# MTDH (Uncharacterized protein) in Gallus gallus

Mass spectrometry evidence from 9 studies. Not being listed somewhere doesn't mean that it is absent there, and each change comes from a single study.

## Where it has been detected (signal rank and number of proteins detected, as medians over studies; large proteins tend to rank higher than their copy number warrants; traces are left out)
* DT40 cells; no. 360 of 4100 (1 study)
* embryonic fibroblasts; no. 280 of 2300 (1 study)
* chondrogenic micromass culture; no. 1100 of 5900 (1 study)
* liver; no. 1100 of 5300 (1 study)
* bursa of Fabricius (Gallus gallus with Reticuloendotheliosis virus); no. 1200 of 5600 (1 study)
* midbrain; no. 1300 of 5800 (1 study)
* brain; no. 1400 of 6300 (1 study)

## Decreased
* day 6 vs day 1 of chondrogenic culture, in chondrogenic micromass cultures from chicken embryonic limb bud chondroprogenitor cells: 1.8× (n=3)

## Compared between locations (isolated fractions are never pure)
* migrasomes (collagen) vs cell body, in Gallus gallus embryo cells: 1.5× lower (n=3)
* migrasomes (trypsin) vs cell body, in Gallus gallus embryo cells: 1.6× lower (n=2)

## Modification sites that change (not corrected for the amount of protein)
* S369 phosphorylation (A0A1D5PR60): cold storage at 16 °C for 1 day vs fresh, in chicken embryos (blastoderm): 1.7× lower (n=3)
* S369 phosphorylation (A0A1D5PR60): diapause (cold storage at 16 °C for about a week) vs fresh, in chicken embryos (blastoderm): 1.5× lower (n=3)
* S369 phosphorylation (A0A1D5PR60): 4 h incubation at 37.8 °C vs diapause, in chicken embryos (blastoderm): 1.5× higher (n=3)